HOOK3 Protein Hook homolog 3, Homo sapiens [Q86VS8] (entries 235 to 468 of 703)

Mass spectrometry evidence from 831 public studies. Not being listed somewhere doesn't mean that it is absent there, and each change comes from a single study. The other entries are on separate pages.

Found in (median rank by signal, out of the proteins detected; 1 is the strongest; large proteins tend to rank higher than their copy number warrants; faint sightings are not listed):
OCI-AML5 cells — no. 2400 of 5900 (1 study)
SEM cells — no. 2800 of 8100 (1 study)
DKFZ-BT40 cells — no. 2300 of 5600 (1 study)
SK-MEL-147 cells — no. 2800 of 8000 (1 study)
metastatic pancreatic ductal adenocarcinoma tumor — no. 2600 of 7000 (1 study)
Ramos cells — no. 2600 of 6700 (2 studies, 2400 to 2800)
endothelial colony forming cells — no. 2900 of 8300 (1 study)
activated CD4+ T cells — no. 1800 of 3400 (1 study)
iPSC-derived cardioids — no. 2100 of 4600 (1 study)
induced regulatory T cells — no. 1900 of 3500 (1 study)
kidney endothelial cells — no. 2900 of 8500 (1 study)
hTERT-BJ-5ta fibroblasts — no. 1500 of 2300 (1 study)
low-density neutrophils — no. 1800 of 3100 (1 study)
left atrium — no. 2300 of 5300 (1 study)
T cells — no. 2100 of 4200 (6 studies, 690 to 2900)
HFF-1 cells — no. 2200 of 4700 (4 studies, 1300 to 3000)
RPTEC/TERT1 cells — no. 2000 of 4000 (1 study)
trophectoderm stem cells — no. 1800 of 3000 (1 study)
lung adenocarcinoma cells — no. 2700 of 7100 (2 studies, 2400 to 3000)
HaCaT cells (Homo sapiens with Human alphaherpesvirus 1) — no. 2400 of 5800 (1 study)
U-87 MG cells — no. 2900 of 7900 (2 studies, 2000 to 3700)
SNU-423 cells — no. 2600 of 6600 (1 study)
Caco-2 cells (Homo sapiens with Severe acute respiratory syndrome coronavirus 2) — no. 2500 of 6100 (2 studies, 1800 to 3300)
SK-N-BE(2) cells — no. 2600 of 6600 (2 studies, 2300 to 2900)
MDA-MB-468 cells — no. 2500 of 6200 (4 studies, 2300 to 3500)
iPSC-derived endothelial cells — no. 2600 of 6700 (1 study)
AC16 cells — no. 2600 of 6500 (2 studies, 2300 to 2900)
OCI-AML3 cells — no. 2100 of 4300 (3 studies, 1400 to 2300)
AML cells — no. 2500 of 5800 (4 studies, 1700 to 2900)
pluripotent stem cell-derived neurons — no. 2100 of 4100 (1 study)
iPSC-derived macrophages — no. 2800 of 7200 (2 studies, 2700 to 2800)
Huh7 cells — no. 2900 of 7900 (6 studies, 1900 to 3800)
LN-229 cells — no. 1800 of 2900 (1 study)
SD-1 cells — no. 2500 of 5700 (1 study)
NB4 cells — no. 2500 of 6000 (1 study)
brain endothelial cells — no. 3000 of 8500 (1 study)
HaCaT cells — no. 2800 of 7100 (4 studies, 1500 to 3900)
neural progenitor cells — no. 2800 of 7300 (3 studies, 2400 to 3700)
glioma stem cells — no. 3000 of 8500 (2 studies, 2600 to 3500)
mammary epithelial and breast cancer cell lines — no. 2200 of 4300 (1 study)
ERα-CALUX cells — no. 2300 of 4700 (1 study)
OCI-AML2 cells — no. 2400 of 5200 (2 studies, 2300 to 2500)
fibroblastic foci — no. 1700 of 2700 (1 study)
right ventricle myocardium — no. 1700 of 2600 (1 study)
A2780 cells — no. 2900 of 7300 (3 studies, 2500 to 3100)
THP-1 macrophages (Homo sapiens with Vaccinia virus) — no. 2800 of 7200 (1 study)
mature monocyte-derived dendritic cells (Homo sapiens with human herpesvirus 1) — no. 2000 of 3800 (1 study)
keratinocytes — no. 2200 of 4200 (3 studies, 2000 to 2800)
U1 cells (Homo sapiens with Human immunodeficiency virus 1) — no. 2700 of 6400 (1 study)
SUM159PT cells — no. 2500 of 5600 (5 studies, 1400 to 2700)
liver — no. 2500 of 5300 (6 studies, 1300 to 4100)
MOLM-13 cells — no. 2600 of 5800 (3 studies, 1800 to 3800)
DLD-1 cells — no. 3000 of 7800 (4 studies, 2400 to 3700)
embryonic stem cells — no. 3200 of 9000 (3 studies, 2900 to 4200)
Huh7 cells (Homo sapiens with Severe acute respiratory syndrome coronavirus 2) — no. 2600 of 5900 (2 studies, 1600 to 3600)
brown adipocytes — no. 1900 of 3100 (1 study)
neuroblastoma cells — no. 2100 of 3800 (1 study)
U937 cells — no. 2600 of 5800 (5 studies, 1400 to 2700)
leukemic stem/progenitor cells — no. 3000 of 7800 (1 study)
muscle-tendon tissue — no. 1900 of 3000 (1 study)
SK-MEL-2 cells — no. 2800 of 6600 (1 study)
cultured cancer cells — no. 3200 of 8300 (1 study)
cytotrophoblast progenitor cells — no. 1900 of 2900 (1 study)
IMR-90 cells — no. 3000 of 7500 (1 study)
T47D cells — no. 2600 of 5700 (4 studies, 990 to 3500)
heart — no. 1900 of 3100 (2 studies, 790 to 3100)
mitral valve — no. 1900 of 3000 (1 study)
Huh7 cells (Homo sapiens with MERS coronavirus) — no. 2900 of 6900 (1 study)
LNCaP AI cells — no. 2900 of 6700 (1 study)
CHME3 cells — no. 2100 of 3800 (1 study)
ES-2 cells — no. 2400 of 4800 (1 study)
OE33 cells — no. 2600 of 5500 (1 study)
epithelium overlying fibroblastic foci — no. 1800 of 2500 (1 study)
SNU-C5 cells — no. 3100 of 8000 (1 study)
SIG-M5 cells — no. 2700 of 5800 (1 study)
T24 cells — no. 3100 of 7700 (2 studies, 2900 to 3200)
iPSC-derived myoblasts — no. 2600 of 5700 (1 study)
granulosa cells — no. 2400 of 4600 (3 studies, 2100 to 3000)
CD3+ T cells — no. 1900 of 3100 (1 study)
peripheral blood leukemia cells — no. 2600 of 5600 (3 studies, 2000 to 2800)
NCI-H1975 cells — no. 3100 of 7900 (1 study)
BLM cells — no. 3100 of 7700 (1 study)
ventricular zone — no. 1800 of 2600 (1 study)
astrocytes (Homo sapiens with Severe acute respiratory syndrome coronavirus 2) — no. 2600 of 5600 (1 study)
skeletal muscle myotubes — no. 2100 of 3400 (2 studies, 1800 to 2300)
iPSC-derived midbrain dopaminergic neurons — no. 2900 of 6800 (2 studies, 2000 to 3800)
iPSC-derived cortical neurons — no. 2600 of 5500 (2 studies, 2300 to 2900)
MDA-MB-231 cells — no. 2700 of 5700 (21 studies, middle half 1700 to 2900)
lymphoma cell lines — no. 3400 of 9100 (1 study)
esophagus — no. 2700 of 5800 (3 studies, 530 to 3500)
placental villi (Homo sapiens with Zika virus) — no. 2000 of 3200 (1 study)
SNU-C5 cells (Homo sapiens with Escherichia coli) — no. 3400 of 9100 (1 study)
OMM2.5 cells — no. 2100 of 3400 (1 study)
BeWo b30 cells — no. 2200 of 4000 (1 study)
RKO cells — no. 2900 of 6500 (6 studies, 900 to 3500)
umbilical vein endothelial cells — no. 2700 of 5900 (3 studies, 1200 to 3000)
MDA-MB-231-LM2 cells — no. 2700 of 5600 (1 study)
KMS-34 cells — no. 2400 of 4700 (1 study)
astrocytes — no. 2200 of 4000 (3 studies, 1400 to 2600)
iPSC-derived neurons — no. 3100 of 7500 (4 studies, 3000 to 4200)
CD8+ CAR-T cells — no. 2900 of 6400 (1 study)
HEK293T cells — no. 2900 of 6700 (24 studies, middle half 2300 to 3800)
Mono-Mac-6 cells — no. 2800 of 6000 (1 study)
HBEC3-KT cells — no. 2400 of 4600 (1 study)
colon submucosa/wall — no. 2000 of 3000 (1 study)
melanoma — no. 3100 of 7400 (2 studies, 3000 to 3200)
white matter — no. 2600 of 5200 (2 studies, 2400 to 2800)
patient-derived tumoroids — no. 2900 of 6600 (1 study)
mature monocyte-derived dendritic cells (Homo sapiens with human herpesvirus 2) — no. 2200 of 3800 (1 study)
RD cells — no. 3200 of 7700 (2 studies, 3000 to 3300)
colon — no. 2700 of 5600 (2 studies, 2600 to 2800)
skin-derived mast cells — no. 2300 of 4100 (1 study)
monocyte-derived mature dendritic cells (Homo sapiens with Human alphaherpesvirus 2) — no. 2300 of 3900 (1 study)
A1847 cells — no. 2400 of 4400 (1 study)
PC-3 cells — no. 2900 of 6400 (9 studies, middle half 2600 to 3400)
astrocytes (Homo sapiens with Human immunodeficiency virus 1 with Severe acute respiratory syndrome coronavirus 2) — no. 2700 of 5600 (1 study)
HCT-15 cells — no. 2800 of 5900 (2 studies, 1900 to 3600)
regulatory T cells — no. 2000 of 3100 (1 study)
memory T cells — no. 2700 of 5500 (1 study)
A375 cells — no. 2800 of 6100 (11 studies, middle half 2300 to 3200)
brain — no. 2600 of 5100 (3 studies, 2500 to 3400)
microglia — no. 3100 of 7200 (1 study)
Kasumi-1 cells — no. 2500 of 4500 (3 studies, 1400 to 2900)
HMC3 cells — no. 3300 of 8100 (2 studies, 2800 to 3800)
HAP1 cells — no. 3100 of 7100 (10 studies, middle half 2500 to 3900)
NCI-H1650 cells — no. 2100 of 3300 (1 study)
kidney organoids — no. 2200 of 3500 (1 study)
HEK293 cells — no. 3100 of 7100 (27 studies, middle half 2300 to 3900)
EA.hy926 cells — no. 3300 of 7900 (2 studies, 3200 to 3300)
HEK293 Flp-In cells — no. 3400 of 8400 (1 study)
fibroblasts (Homo sapiens with Human betaherpesvirus 5) — no. 3100 of 6900 (1 study)
cerebral cortex — no. 2800 of 5500 (4 studies, 2200 to 3500)
SK-N-BE(2) cells (Homo sapiens with Human alphaherpesvirus 3) — no. 2800 of 5600 (1 study)
podocytes — no. 2000 of 2900 (1 study)
HFF cells infected with parasites (Toxoplasma gondii with Homo sapiens) — no. 2400 of 4000 (1 study)
OKF6/TERT1 cells — no. 2400 of 4100 (1 study)
HepG2 cells — no. 3000 of 6700 (16 studies, middle half 2900 to 4000)
placental villi — no. 2100 of 3200 (1 study)
A549 cells (Homo sapiens with Influenza B virus) — no. 2700 of 5300 (1 study)
tumor pericytes — no. 2800 of 5600 (1 study)
soleus muscle — no. 2600 of 4700 (2 studies, 2200 to 2900)
medulloblastoma tumor — no. 3400 of 8300 (1 study)
monocyte-derived mature dendritic cells (Homo sapiens with Human alphaherpesvirus 1) — no. 2300 of 3900 (1 study)
Flp-In T-REx 293 cells — no. 3400 of 8300 (1 study)
HPB-ALL cells — no. 2100 of 3200 (1 study)
PSN1 cells — no. 3500 of 8900 (1 study)
iPSC-derived astrocytes — no. 3100 of 6900 (3 studies, 1700 to 3100)
HT-1080 cells — no. 2700 of 5000 (5 studies, 740 to 3000)
LPS141 cells — no. 3100 of 6600 (1 study)
MM.1S cells — no. 3000 of 6400 (6 studies, 1800 to 4400)
nasal epithelium ALI culture (Homo sapiens with Severe acute respiratory syndrome coronavirus 2) — no. 2500 of 4300 (1 study)
22Rv1 cells — no. 3100 of 6600 (2 studies, 2500 to 3600)
conventional CD4+ T cells — no. 2100 of 3000 (1 study)
pancreatic cancer cells — no. 3000 of 6300 (3 studies, 1400 to 3600)
thyroid gland — no. 2400 of 4100 (2 studies, 2300 to 2600)
Hep3B2.1-7 cells — no. 3100 of 6600 (1 study)
thymus — no. 2100 of 3100 (1 study)
kidney — no. 3100 of 6400 (1 study)
monocyte-derived mature dendritic cells — no. 2400 of 3900 (1 study)
myotubes — no. 2700 of 4800 (1 study)
mobilized peripheral blood CD34+ cells — no. 3500 of 8300 (1 study)
ECRF24 cells — no. 2200 of 3300 (1 study)
CD4+CCR6+ T cells — no. 2700 of 5000 (1 study)
tonsil — no. 2700 of 5000 (1 study)
thoracic aorta — no. 3200 of 6800 (1 study)
RCC4 cells — no. 3100 of 6300 (1 study)
K562 cells — no. 3200 of 7000 (15 studies, middle half 2500 to 3900)
Flp-In 293 cells — no. 3400 of 7700 (1 study)
THP-1 macrophages — no. 2900 of 5600 (4 studies, 2500 to 3800)
ALL-SIL cells — no. 2200 of 3300 (1 study)
COR-L24 cells — no. 3600 of 8500 (1 study)
oral squamous cell carcinoma — no. 2600 of 4600 (1 study)
breast tumor — no. 2700 of 4700 (4 studies, 250 to 3800)
left ventricle — no. 2900 of 5600 (4 studies, 2300 to 4200)
dentate gyrus — no. 2700 of 4900 (1 study)
SKM-1 cells — no. 3000 of 6000 (1 study)
MM6 cells — no. 3000 of 5900 (1 study)
naive T cells — no. 2900 of 5400 (1 study)
high-grade glioma — no. 2700 of 4600 (1 study)
OECM-1 cells — no. 3200 of 6700 (1 study)
VL-17A cells — no. 3100 of 6100 (1 study)
THP-1 cells — no. 3100 of 5900 (10 studies, middle half 2400 to 3500)
skin — no. 2300 of 3400 (7 studies, 1700 to 3300)
SK-BR-3 cells — no. 3000 of 5700 (2 studies, 2500 to 3500)
UT-7 cells — no. 3000 of 5900 (1 study)
DU145 cells — no. 3100 of 6200 (2 studies)
lung microvascular endothelial cells — no. 2700 of 4600 (1 study)
cardiac fibroblasts — no. 2500 of 3900 (1 study)
LS180 cells — no. 4200 of 11000 (1 study)
Huh7 cells (Homo sapiens with SARS coronavirus) — no. 3200 of 6500 (1 study)
skull — no. 2900 of 5100 (1 study)
HL-60 cells — no. 3000 of 5700 (3 studies, 2600 to 3500)
aortic valve — no. 2500 of 3800 (1 study)
cultured adipocytes — no. 3100 of 6000 (1 study)
LS1034 cells — no. 3600 of 7900 (1 study)
vertebra — no. 3100 of 5700 (1 study)
hepatocyte spheroids — no. 2400 of 3700 (1 study)
hematopoietic stem cells — no. 2400 of 3500 (1 study)
N/TERT keratinocytes — no. 2800 of 4700 (1 study)
neural stem cells — no. 3700 of 8400 (2 studies, 3500 to 4000)
H441 cells — no. 3600 of 7700 (2 studies, 3000 to 4200)
blastocyst — no. 3100 of 5800 (1 study)
BT-474 cells — no. 3200 of 6100 (3 studies, 1900 to 3900)
femoral artery — no. 2500 of 3600 (1 study)
Calu-3 cells (Homo sapiens with Severe acute respiratory syndrome coronavirus 2) — no. 3500 of 7400 (3 studies, 1400 to 4500)
Burkitt lymphoma tumor — no. 2900 of 4900 (1 study)
PL-21 cells — no. 3100 of 5700 (1 study)
Caco-2 cells — no. 3200 of 6000 (4 studies, 2500 to 3500)
451Lu cells — no. 2600 of 4000 (1 study)
PLB-985 cells — no. 3200 of 5900 (1 study)
SU.86.86 cells — no. 3700 of 7900 (1 study)
MIA PaCa-2 cells — no. 3300 of 6100 (7 studies, 1100 to 3600)
THP-1 cells (Homo sapiens with Semliki Forest virus) — no. 2900 of 4900 (1 study)
A431 cells — no. 3300 of 6200 (2 studies, 2700 to 3800)
OV81.2 cells — no. 3500 of 7200 (1 study)
Huh1 cells — no. 3200 of 5900 (2 studies, 2000 to 4500)
KYSE-270 cells — no. 3800 of 8300 (1 study)
CaOV3 cells — no. 3000 of 5000 (1 study)
293T cells (Homo sapiens with Severe acute respiratory syndrome coronavirus 2) — no. 3700 of 7600 (1 study)
293T cells — no. 3700 of 7600 (1 study)
HPNE cells — no. 3000 of 4900 (1 study)
bile duct — no. 2900 of 4600 (1 study)
SiHa cells (Homo sapiens with Human papillomavirus type 16) — no. 2700 of 3900 (1 study)
temporal lobe — no. 2600 of 3800 (1 study)
colorectal cancer organoids — no. 3400 of 6300 (2 studies, 2600 to 4300)
hepatocytes — no. 3100 of 5200 (1 study)
substantia nigra — no. 3100 of 5000 (2 studies, 2500 to 3600)
AML blasts — no. 3300 of 5800 (2 studies, 2300 to 4200)
MCF7 cells — no. 3600 of 6900 (9 studies, middle half 2500 to 4700)
HMy2.C1R cells — no. 3800 of 7700 (1 study)
low-grade serous ovarian carcinoma cell lines — no. 3200 of 5500 (1 study)
A549-ACE2 cells (Homo sapiens with Severe acute respiratory syndrome coronavirus 2) — no. 3300 of 5700 (3 studies, 620 to 3400)
BT40 cells — no. 3000 of 4600 (1 study)
anterior lens capsule — no. 3200 of 5500 (1 study)